sri.L, LOC100037199 protein, Xenopus laevis

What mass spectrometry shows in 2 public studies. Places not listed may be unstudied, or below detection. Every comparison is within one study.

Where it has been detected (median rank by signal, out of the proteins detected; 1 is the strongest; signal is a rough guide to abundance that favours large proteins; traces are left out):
  animal cap blastomeres	no. 260 of 740 (1 study)

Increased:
  dexamethasone (48 h) vs not induced [Xenopus laevis A6-MCI kidney epithelial cells (inducible Multicilin)]: 2.5× (n=3)
  dexamethasone (72 h) vs not induced [Xenopus laevis A6-MCI kidney epithelial cells (inducible Multicilin)]: 2.6× (n=3)